# Hordeum vulgare M0WRG0, Lipoxygenase

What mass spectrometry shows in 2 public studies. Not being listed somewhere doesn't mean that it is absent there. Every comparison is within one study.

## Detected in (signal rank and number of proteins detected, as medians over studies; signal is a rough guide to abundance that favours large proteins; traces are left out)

- root; no. 9 of 1900 (1 study)
- shoot; no. 95 of 1800 (1 study)
- root tip; no. 1100 of 3900 (1 study)

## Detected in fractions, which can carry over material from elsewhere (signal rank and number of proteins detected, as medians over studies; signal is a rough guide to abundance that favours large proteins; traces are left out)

- root tip, chromosomes; no. 640 of 3400 (1 study)

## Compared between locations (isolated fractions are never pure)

- Hordeum vulgare; shoot vs root, untreated: 4.5x lower (n=3)